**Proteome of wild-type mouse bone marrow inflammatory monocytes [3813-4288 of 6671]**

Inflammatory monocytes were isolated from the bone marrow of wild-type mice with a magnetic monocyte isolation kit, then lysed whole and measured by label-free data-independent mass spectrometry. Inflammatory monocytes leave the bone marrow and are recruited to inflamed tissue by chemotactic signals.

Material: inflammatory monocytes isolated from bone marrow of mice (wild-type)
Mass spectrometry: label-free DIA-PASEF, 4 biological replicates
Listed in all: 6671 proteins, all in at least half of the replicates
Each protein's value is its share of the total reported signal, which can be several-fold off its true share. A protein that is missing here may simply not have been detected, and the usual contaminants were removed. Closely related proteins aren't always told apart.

| rank | gene | share (ppm) | seen in |
| --- | --- | --- | --- |
| 3813 | Map2k3 | 36 | 4/4 |
| 3814 | Gcc2 | 36 | 4/4 |
| 3815 | Morc3 | 36 | 4/4 |
| 3816 | Mtmr6 | 36 | 4/4 |
| 3817 | Fto | 36 | 4/4 |
| 3818 | Zfand1 | 36 | 4/4 |
| 3819 | Pdrg1 | 36 | 4/4 |
| 3820 | Dmac2 | 36 | 4/4 |
| 3821 | Rabgap1 | 36 | 4/4 |
| 3822 | Mtres1 | 36 | 4/4 |
| 3823 | Golga4 | 36 | 4/4 |
| 3824 | Capn7 | 36 | 4/4 |
| 3825 | Egln1 | 36 | 4/4 |
| 3826 | Ubr7 | 36 | 4/4 |
| 3827 | Sec24d | 36 | 4/4 |
| 3828 | Aldh6a1 | 36 | 4/4 |
| 3829 | Brd7 | 36 | 4/4 |
| 3830 | Cenpk | 36 | 4/4 |
| 3831 | Cd180 | 36 | 4/4 |
| 3832 | Diaph3 | 36 | 4/4 |
| 3833 | Pxylp1 | 36 | 4/4 |
| 3834 | Taf7 | 36 | 4/4 |
| 3835 | Ube4a | 36 | 4/4 |
| 3836 | Phactr2 | 36 | 4/4 |
| 3837 | Tamm41 | 36 | 4/4 |
| 3838 | Morc2a | 36 | 4/4 |
| 3839 | Cyp4f16 | 36 | 4/4 |
| 3840 | Eny2 | 36 | 4/4 |
| 3841 | Appbp2 | 36 | 4/4 |
| 3842 | Phrf1 | 36 | 4/4 |
| 3843 | Bcl2l13 | 36 | 4/4 |
| 3844 | Atp11b | 36 | 4/4 |
| 3845 | Nufip1 | 36 | 4/4 |
| 3846 | Mipep | 36 | 4/4 |
| 3847 | Mettl16 | 36 | 4/4 |
| 3848 | Ldb1 | 36 | 4/4 |
| 3849 | Nip7 | 35 | 4/4 |
| 3850 | Wdr11 | 35 | 4/4 |
| 3851 | Ube2t | 35 | 4/4 |
| 3852 | Mrpl50 | 35 | 4/4 |
| 3853 | Mcemp1 | 35 | 4/4 |
| 3854 | Oard1 | 35 | 4/4 |
| 3855 | Rcn3 | 35 | 4/4 |
| 3856 | Lage3 | 35 | 4/4 |
| 3857 | Icam2 | 35 | 4/4 |
| 3858 | Mccc1 | 35 | 4/4 |
| 3859 | Cul5 | 35 | 4/4 |
| 3860 | Sla | 35 | 4/4 |
| 3861 | B3glct | 35 | 4/4 |
| 3862 | Kmt2d | 35 | 4/4 |
| 3863 | Ttpal | 35 | 4/4 |
| 3864 | Dnajb6 | 35 | 4/4 |
| 3865 | Mocs1 | 35 | 4/4 |
| 3866 | Med12 | 35 | 4/4 |
| 3867 | Qrsl1 | 35 | 4/4 |
| 3868 | Fam76b | 35 | 4/4 |
| 3869 | Aifm2 | 35 | 4/4 |
| 3870 | Gps1 | 35 | 4/4 |
| 3871 | Mix23 | 35 | 4/4 |
| 3872 | Stx6 | 35 | 4/4 |
| 3873 | Psme4 | 35 | 4/4 |
| 3874 | Rbm19 | 35 | 4/4 |
| 3875 | F10 | 35 | 4/4 |
| 3876 | Golm1 | 35 | 4/4 |
| 3877 | Mrpl32 | 35 | 4/4 |
| 3878 | Ccnb1 | 35 | 4/4 |
| 3879 | Ckap2 | 35 | 4/4 |
| 3880 | Lipa | 35 | 4/4 |
| 3881 | Stx5 | 35 | 4/4 |
| 3882 | Trappc4 | 35 | 4/4 |
| 3883 | Gramd4 | 35 | 4/4 |
| 3884 | Cep63 | 35 | 4/4 |
| 3885 | Hs1bp3 | 35 | 4/4 |
| 3886 | Gcc1 | 35 | 4/4 |
| 3887 | Chmp1a | 35 | 4/4 |
| 3888 | Rnps1 | 35 | 4/4 |
| 3889 | Espl1 | 35 | 4/4 |
| 3890 | Dctn3 | 35 | 4/4 |
| 3891 | Ppt2 | 35 | 4/4 |
| 3892 | Hjurp | 35 | 4/4 |
| 3893 | Kmt5a | 35 | 4/4 |
| 3894 | Nlrp1a | 35 | 4/4 |
| 3895 | Adgre1 | 35 | 4/4 |
| 3896 | Runx2 | 35 | 4/4 |
| 3897 | Rgs19 | 35 | 4/4 |
| 3898 | Lamtor1 | 35 | 4/4 |
| 3899 | Zbtb14 | 35 | 4/4 |
| 3900 | Reep3 | 35 | 4/4 |
| 3901 | Xiap | 35 | 4/4 |
| 3902 | Ctu2 | 35 | 4/4 |
| 3903 | Aatk | 35 | 4/4 |
| 3904 | Qrich1 | 35 | 4/4 |
| 3905 | Dhx29 | 35 | 4/4 |
| 3906 | Rnpc3 | 35 | 4/4 |
| 3907 | Cand2 | 35 | 4/4 |
| 3908 | Sparc | 35 | 4/4 |
| 3909 | Rbm47 | 35 | 4/4 |
| 3910 | Pkmyt1 | 35 | 4/4 |
| 3911 | Taf5l | 35 | 4/4 |
| 3912 | Ssh2 | 35 | 4/4 |
| 3913 | Irf9 | 35 | 4/4 |
| 3914 | Usp10 | 35 | 4/4 |
| 3915 | Hspa1l | 35 | 4/4 |
| 3916 | Sp140 | 34 | 4/4 |
| 3917 | Mrps9 | 34 | 4/4 |
| 3918 | Mlst8 | 34 | 4/4 |
| 3919 | Kmt2a | 34 | 4/4 |
| 3920 | Mtpn | 34 | 4/4 |
| 3921 | Mtm1 | 34 | 4/4 |
| 3922 | Wdtc1 | 34 | 4/4 |
| 3923 | Pars2 | 34 | 4/4 |
| 3924 | Mcrs1 | 34 | 4/4 |
| 3925 | Fubp3 | 34 | 4/4 |
| 3926 | Cdkn2d | 34 | 4/4 |
| 3927 | Txn2 | 34 | 4/4 |
| 3928 | Xpo5 | 34 | 4/4 |
| 3929 | Skic3 | 34 | 4/4 |
| 3930 | Mnat1 | 34 | 4/4 |
| 3931 | Vps33b | 34 | 4/4 |
| 3932 | Wdr75 | 34 | 4/4 |
| 3933 | Gfm2 | 34 | 4/4 |
| 3934 | Cog3 | 34 | 4/4 |
| 3935 | Osbpl11 | 34 | 4/4 |
| 3936 | Ube3c | 34 | 4/4 |
| 3937 | Tpm2 | 34 | 4/4 |
| 3938 | Cpsf4 | 34 | 4/4 |
| 3939 | Spn | 34 | 4/4 |
| 3940 | Sumf2 | 34 | 4/4 |
| 3941 | Kctd10 | 34 | 4/4 |
| 3942 | Mios | 34 | 4/4 |
| 3943 | Znf48 | 34 | 4/4 |
| 3944 | Nceh1 | 34 | 4/4 |
| 3945 | Edem3 | 34 | 4/4 |
| 3946 | Slc25a11 | 34 | 4/4 |
| 3947 | Rgs18 | 34 | 4/4 |
| 3948 | Sntb1 | 34 | 4/4 |
| 3949 | Psmg1 | 34 | 4/4 |
| 3950 | Msh3 | 34 | 4/4 |
| 3951 | Hal | 34 | 4/4 |
| 3952 | Cdkal1 | 34 | 4/4 |
| 3953 | Stxbp3 | 34 | 4/4 |
| 3954 | Trappc5 | 34 | 4/4 |
| 3955 | Dusp22 | 34 | 4/4 |
| 3956 | Hspa4l | 34 | 4/4 |
| 3957 | Gnl1 | 34 | 4/4 |
| 3958 | Neb | 34 | 4/4 |
| 3959 | Rab37 | 34 | 4/4 |
| 3960 | Nab1 | 34 | 4/4 |
| 3961 | Stk11 | 34 | 4/4 |
| 3962 | Elf4 | 34 | 4/4 |
| 3963 | Crat | 34 | 4/4 |
| 3964 | Dok1 | 34 | 4/4 |
| 3965 | Plgrkt | 34 | 4/4 |
| 3966 | Cdca7l | 34 | 4/4 |
| 3967 | Piezo1 | 34 | 4/4 |
| 3968 | Plekhg3 | 34 | 4/4 |
| 3969 | Cmss1 | 34 | 4/4 |
| 3970 | Myo9a | 34 | 4/4 |
| 3971 | Dhrsx | 34 | 4/4 |
| 3972 | Pank2 | 34 | 4/4 |
| 3973 | Ogfrl1 | 34 | 4/4 |
| 3974 | Tnip2 | 34 | 4/4 |
| 3975 | Mettl13 | 34 | 4/4 |
| 3976 | Spryd4 | 34 | 4/4 |
| 3977 | Inpp1 | 34 | 4/4 |
| 3978 | Ndufv2 | 34 | 4/4 |
| 3979 | Gins3 | 34 | 4/4 |
| 3980 | Exosc3 | 34 | 4/4 |
| 3981 | Wdr55 | 34 | 4/4 |
| 3982 | Ccnl1 | 34 | 4/4 |
| 3983 | Snx10 | 34 | 4/4 |
| 3984 | Smim8 | 34 | 4/4 |
| 3985 | Tlr9 | 34 | 4/4 |
| 3986 | Tars3 | 34 | 4/4 |
| 3987 | Thada | 34 | 4/4 |
| 3988 | Cnnm3 | 34 | 4/4 |
| 3989 | Scfd1 | 34 | 4/4 |
| 3990 | Tep1 | 34 | 4/4 |
| 3991 | Sgk3 | 34 | 4/4 |
| 3992 | Mdc1 | 34 | 4/4 |
| 3993 | Fgd2 | 34 | 4/4 |
| 3994 | Glmn | 34 | 4/4 |
| 3995 | Nktr | 34 | 4/4 |
| 3996 | Cdin1 | 34 | 4/4 |
| 3997 | Edem1 | 34 | 4/4 |
| 3998 | Heatr5a | 33 | 4/4 |
| 3999 | Slc14a1 | 33 | 4/4 |
| 4000 | Tnks | 33 | 4/4 |
| 4001 | Adgrg1 | 33 | 4/4 |
| 4002 | Dnajb12 | 33 | 4/4 |
| 4003 | Camk2d | 33 | 4/4 |
| 4004 | Lrrc20 | 33 | 4/4 |
| 4005 | Gdap2 | 33 | 4/4 |
| 4006 | Ube2h | 33 | 4/4 |
| 4007 | Map3k20 | 33 | 4/4 |
| 4008 | Samd1 | 33 | 4/4 |
| 4009 | Mef2d | 33 | 4/4 |
| 4010 | Paip1 | 33 | 4/4 |
| 4011 | Polr1e | 33 | 4/4 |
| 4012 | Pdpr | 33 | 4/4 |
| 4013 | Prmt3 | 33 | 4/4 |
| 4014 | Gpsm1 | 33 | 4/4 |
| 4015 | Paf1 | 33 | 4/4 |
| 4016 | Tdrd7 | 33 | 4/4 |
| 4017 | Tnfaip8l2 | 33 | 4/4 |
| 4018 | Mphosph8 | 33 | 4/4 |
| 4019 | Mtatp8 | 33 | 4/4 |
| 4020 | Nrbf2 | 33 | 4/4 |
| 4021 | Lsm7 | 33 | 4/4 |
| 4022 | Fndc3b | 33 | 4/4 |
| 4023 | Bccip | 33 | 4/4 |
| 4024 | Zbp1 | 33 | 4/4 |
| 4025 | Hspb6 | 33 | 4/4 |
| 4026 | Cyb5r1 | 33 | 4/4 |
| 4027 | Epn1 | 33 | 4/4 |
| 4028 | Pafah2 | 33 | 4/4 |
| 4029 | Pop4 | 33 | 4/4 |
| 4030 | Dlst | 33 | 4/4 |
| 4031 | Eef1a2 | 33 | 4/4 |
| 4032 | Naif1 | 33 | 4/4 |
| 4033 | Dpy19l1 | 33 | 4/4 |
| 4034 | Nit1 | 33 | 4/4 |
| 4035 | Ap1b1 | 33 | 4/4 |
| 4036 | Pex16 | 33 | 4/4 |
| 4037 | Crocc | 33 | 4/4 |
| 4038 | Msto1 | 33 | 4/4 |
| 4039 | Degs1 | 33 | 4/4 |
| 4040 | Ccnh | 33 | 4/4 |
| 4041 | Map3k4 | 33 | 4/4 |
| 4042 | Bag3 | 33 | 4/4 |
| 4043 | Hif1an | 33 | 4/4 |
| 4044 | Ube2c | 33 | 4/4 |
| 4045 | Rdh12 | 33 | 4/4 |
| 4046 | Macroh2a2 | 33 | 4/4 |
| 4047 | Med16 | 33 | 4/4 |
| 4048 | Brd8 | 33 | 4/4 |
| 4049 | Wls | 33 | 4/4 |
| 4050 | Heatr6 | 33 | 4/4 |
| 4051 | Hexim2 | 33 | 4/4 |
| 4052 | Mrps31 | 33 | 4/4 |
| 4053 | Nt5dc1 | 33 | 4/4 |
| 4054 | Herpud1 | 33 | 4/4 |
| 4055 | Plbd2 | 33 | 4/4 |
| 4056 | Dipk1a | 33 | 4/4 |
| 4057 | Chmp3 | 33 | 4/4 |
| 4058 | Alg2 | 33 | 4/4 |
| 4059 | Cox19 | 33 | 4/4 |
| 4060 | Ptrhd1 | 33 | 4/4 |
| 4061 | Nfkbib | 33 | 4/4 |
| 4062 | Atp13a3 | 33 | 4/4 |
| 4063 | Dnajc5 | 33 | 4/4 |
| 4064 | Bag2 | 33 | 4/4 |
| 4065 | Uvrag | 33 | 4/4 |
| 4066 | Fam3a | 33 | 4/4 |
| 4067 | Aagab | 33 | 4/4 |
| 4068 | Rpusd2 | 33 | 4/4 |
| 4069 | Mtmr1 | 33 | 4/4 |
| 4070 | Zfp869 | 33 | 4/4 |
| 4071 | Asf1a | 33 | 4/4 |
| 4072 | Zc3hc1 | 33 | 4/4 |
| 4073 | Ypel5 | 32 | 4/4 |
| 4074 | Fry | 32 | 4/4 |
| 4075 | Nelfcd | 32 | 4/4 |
| 4076 | Zmpste24 | 32 | 4/4 |
| 4077 | Cdca7 | 32 | 4/4 |
| 4078 | Eif2ak4 | 32 | 4/4 |
| 4079 | Filip1l | 32 | 4/4 |
| 4080 | Dctn5 | 32 | 4/4 |
| 4081 | N4bp2 | 32 | 4/4 |
| 4082 | Znf516 | 32 | 4/4 |
| 4083 | Vti1b | 32 | 4/4 |
| 4084 | Hip1 | 32 | 4/4 |
| 4085 | Tyw1 | 32 | 4/4 |
| 4086 | Frmd4b | 32 | 4/4 |
| 4087 | Rbx1 | 32 | 4/4 |
| 4088 | Zfp871 | 32 | 4/4 |
| 4089 | Znrd2 | 32 | 4/4 |
| 4090 | Mbd1 | 32 | 4/4 |
| 4091 | Tent4b | 32 | 4/4 |
| 4092 | Mrpl38 | 32 | 4/4 |
| 4093 | Ipo4 | 32 | 4/4 |
| 4094 | Cog8 | 32 | 4/4 |
| 4095 | Hikeshi | 32 | 4/4 |
| 4096 | Ascc3 | 32 | 4/4 |
| 4097 | Paxx | 32 | 4/4 |
| 4098 | Rptor | 32 | 4/4 |
| 4099 | Abhd17b | 32 | 4/4 |
| 4100 | Glrx2 | 32 | 4/4 |
| 4101 | Snx17 | 32 | 4/4 |
| 4102 | Ocrl | 32 | 4/4 |
| 4103 | Shkbp1 | 32 | 4/4 |
| 4104 | Fam111a | 32 | 4/4 |
| 4105 | Cic | 32 | 4/4 |
| 4106 | Nepro | 32 | 4/4 |
| 4107 | Tbc1d20 | 32 | 4/4 |
| 4108 | Vps39 | 32 | 4/4 |
| 4109 | Fiz1 | 32 | 4/4 |
| 4110 | Itgav | 32 | 4/4 |
| 4111 | Dync1li2 | 32 | 4/4 |
| 4112 | Synj1 | 32 | 4/4 |
| 4113 | Stk16 | 32 | 4/4 |
| 4114 | Lrrk1 | 32 | 4/4 |
| 4115 | Cradd | 32 | 3/4 |
| 4116 | Cryab | 32 | 4/4 |
| 4117 | Isca1 | 32 | 4/4 |
| 4118 | Sdf4 | 32 | 4/4 |
| 4119 | Ak4 | 32 | 4/4 |
| 4120 | Tango2 | 32 | 4/4 |
| 4121 | Tec | 32 | 4/4 |
| 4122 | Cc2d1b | 32 | 4/4 |
| 4123 | Polr1a | 32 | 4/4 |
| 4124 | Phf10 | 32 | 4/4 |
| 4125 | Wtap | 32 | 4/4 |
| 4126 | Tbc1d22a | 32 | 4/4 |
| 4127 | Atp5mj | 32 | 4/4 |
| 4128 | Polr2m | 32 | 4/4 |
| 4129 | Tubgcp6 | 32 | 4/4 |
| 4130 | Ccny | 32 | 4/4 |
| 4131 | Mob4 | 32 | 4/4 |
| 4132 | Amfr | 32 | 4/4 |
| 4133 | Med4 | 32 | 4/4 |
| 4134 | Cd2bp2 | 32 | 4/4 |
| 4135 | Mrpl4 | 32 | 4/4 |
| 4136 | Ppcs | 32 | 4/4 |
| 4137 | Sap130 | 32 | 4/4 |
| 4138 | E2f8 | 32 | 4/4 |
| 4139 | Znf335 | 32 | 4/4 |
| 4140 | Scaper | 32 | 4/4 |
| 4141 | Cdk5rap2 | 32 | 4/4 |
| 4142 | Aftph | 32 | 4/4 |
| 4143 | Prkaca | 32 | 4/4 |
| 4144 | Plekho1 | 32 | 4/4 |
| 4145 | Cdk13 | 32 | 4/4 |
| 4146 | Uqcc1 | 32 | 4/4 |
| 4147 | Zhx1 | 32 | 4/4 |
| 4148 | Coq8b | 31 | 4/4 |
| 4149 | Bicd2 | 31 | 4/4 |
| 4150 | Spdl1 | 31 | 4/4 |
| 4151 | Rap2c | 31 | 4/4 |
| 4152 | Nxn | 31 | 4/4 |
| 4153 | Dnmbp | 31 | 4/4 |
| 4154 | Ap1ar | 31 | 4/4 |
| 4155 | Coq3 | 31 | 4/4 |
| 4156 | Strada | 31 | 4/4 |
| 4157 | Utp3 | 31 | 4/4 |
| 4158 | Polr3b | 31 | 4/4 |
| 4159 | Rnf181 | 31 | 4/4 |
| 4160 | Traf3ip3 | 31 | 4/4 |
| 4161 | Eif2d | 31 | 4/4 |
| 4162 | Champ1 | 31 | 4/4 |
| 4163 | Scaf1 | 31 | 4/4 |
| 4164 | Cirbp | 31 | 4/4 |
| 4165 | Tyk2 | 31 | 4/4 |
| 4166 | Dicer1 | 31 | 4/4 |
| 4167 | Zscan21 | 31 | 4/4 |
| 4168 | Scyl3 | 31 | 4/4 |
| 4169 | Tubgcp2 | 31 | 4/4 |
| 4170 | Kti12 | 31 | 4/4 |
| 4171 | Irgm2 | 31 | 4/4 |
| 4172 | Arhgap31 | 31 | 4/4 |
| 4173 | Dda1 | 31 | 4/4 |
| 4174 | Ski | 31 | 4/4 |
| 4175 | Prpf38a | 31 | 4/4 |
| 4176 | Spcs3 | 31 | 4/4 |
| 4177 | Crtc3 | 31 | 4/4 |
| 4178 | Brca1 | 31 | 4/4 |
| 4179 | Stxbp6 | 31 | 4/4 |
| 4180 | Rida | 31 | 4/4 |
| 4181 | Pycr1 | 31 | 4/4 |
| 4182 | Clcn5 | 31 | 4/4 |
| 4183 | Yeats4 | 31 | 4/4 |
| 4184 | Znf771 | 31 | 4/4 |
| 4185 | Glmp | 31 | 4/4 |
| 4186 | Mrpl18 | 31 | 3/4 |
| 4187 | Rab27b | 31 | 4/4 |
| 4188 | Tet2 | 31 | 4/4 |
| 4189 | Ube2j2 | 31 | 4/4 |
| 4190 | Kras | 31 | 4/4 |
| 4191 | Q3U6N9 | 31 | 4/4 |
| 4192 | Man1a2 | 31 | 4/4 |
| 4193 | Ccnk | 31 | 4/4 |
| 4194 | Fntb | 31 | 4/4 |
| 4195 | Mrpl2 | 31 | 4/4 |
| 4196 | Terf2ip | 31 | 4/4 |
| 4197 | Tapbpl | 31 | 4/4 |
| 4198 | Klra2 | 31 | 4/4 |
| 4199 | Usp48 | 31 | 4/4 |
| 4200 | Bicra | 31 | 4/4 |
| 4201 | Nxt2/Nxt1 | 31 | 4/4 |
| 4202 | Serpinb10 | 31 | 3/4 |
| 4203 | Dipk2a | 31 | 4/4 |
| 4204 | Rnf114 | 31 | 4/4 |
| 4205 | Lipe | 31 | 4/4 |
| 4206 | Card19 | 31 | 4/4 |
| 4207 | Chuk | 31 | 4/4 |
| 4208 | Nubpl | 31 | 4/4 |
| 4209 | Tma16 | 31 | 4/4 |
| 4210 | Gm49496 | 31 | 4/4 |
| 4211 | Snx9 | 31 | 4/4 |
| 4212 | Galm | 31 | 4/4 |
| 4213 | Pdk3 | 31 | 4/4 |
| 4214 | Cdc73 | 31 | 4/4 |
| 4215 | Pop1 | 31 | 4/4 |
| 4216 | Iscu | 31 | 4/4 |
| 4217 | Tgfb1 | 31 | 4/4 |
| 4218 | Rap2b | 31 | 4/4 |
| 4219 | Nbas | 31 | 4/4 |
| 4220 | Mrpl58 | 30 | 4/4 |
| 4221 | Utp14a | 30 | 4/4 |
| 4222 | Mrpl45 | 30 | 4/4 |
| 4223 | Ncaph2 | 30 | 4/4 |
| 4224 | Nat2 | 30 | 4/4 |
| 4225 | Rhot2 | 30 | 4/4 |
| 4226 | Pagr1a | 30 | 4/4 |
| 4227 | Trmt11 | 30 | 4/4 |
| 4228 | Eci2 | 30 | 4/4 |
| 4229 | Zfp644 | 30 | 4/4 |
| 4230 | Rrp1 | 30 | 4/4 |
| 4231 | Ubr2 | 30 | 4/4 |
| 4232 | Slc9a1 | 30 | 4/4 |
| 4233 | Mcpt8 | 30 | 4/4 |
| 4234 | Med28 | 30 | 4/4 |
| 4235 | Stard3nl | 30 | 4/4 |
| 4236 | Hmbox1 | 30 | 4/4 |
| 4237 | Ddx51 | 30 | 4/4 |
| 4238 | Uba5 | 30 | 4/4 |
| 4239 | Orc5 | 30 | 4/4 |
| 4240 | Spart | 30 | 4/4 |
| 4241 | Zc3h7a | 30 | 4/4 |
| 4242 | Rgs3 | 30 | 4/4 |
| 4243 | Pik3cb | 30 | 4/4 |
| 4244 | Mfn1 | 30 | 4/4 |
| 4245 | Ints11 | 30 | 4/4 |
| 4246 | Chd9 | 30 | 4/4 |
| 4247 | Parp4 | 30 | 4/4 |
| 4248 | Ankle2 | 30 | 4/4 |
| 4249 | Exosc8 | 30 | 4/4 |
| 4250 | Znf131 | 30 | 4/4 |
| 4251 | Vrk2 | 30 | 4/4 |
| 4252 | Bloc1s1 | 30 | 4/4 |
| 4253 | Slu7 | 30 | 4/4 |
| 4254 | Sdf2 | 30 | 4/4 |
| 4255 | Cxcr4 | 30 | 4/4 |
| 4256 | Septin10 | 30 | 4/4 |
| 4257 | Mrps18a | 30 | 4/4 |
| 4258 | Ddx55 | 30 | 4/4 |
| 4259 | Gm50478 | 30 | 4/4 |
| 4260 | Fam177a1 | 30 | 4/4 |
| 4261 | Mtfr1l | 30 | 4/4 |
| 4262 | Ap5m1 | 30 | 4/4 |
| 4263 | Rras | 30 | 4/4 |
| 4264 | Coq4 | 30 | 4/4 |
| 4265 | Camk1 | 30 | 4/4 |
| 4266 | Abhd11 | 30 | 4/4 |
| 4267 | Zmynd8 | 30 | 4/4 |
| 4268 | Mrpl51 | 30 | 4/4 |
| 4269 | Rara | 30 | 4/4 |
| 4270 | Fam193a | 30 | 4/4 |
| 4271 | Bckdha | 30 | 4/4 |
| 4272 | Irf5 | 30 | 4/4 |
| 4273 | Mrpl48 | 30 | 4/4 |
| 4274 | Uevld | 30 | 4/4 |
| 4275 | Gtf3a | 30 | 4/4 |
| 4276 | Mrps16 | 30 | 4/4 |
| 4277 | Dcaf10 | 30 | 4/4 |
| 4278 | Pofut2 | 30 | 4/4 |
| 4279 | Brat1 | 30 | 4/4 |
| 4280 | Tmem201 | 30 | 4/4 |
| 4281 | Spata2 | 30 | 4/4 |
| 4282 | Rttn | 30 | 4/4 |
| 4283 | Pex7 | 30 | 4/4 |
| 4284 | Pde6d | 30 | 4/4 |
| 4285 | Nifk | 30 | 4/4 |
| 4286 | Ttc17 | 30 | 4/4 |
| 4287 | Cttn | 30 | 4/4 |
| 4288 | Rem1 | 30 | 4/4 |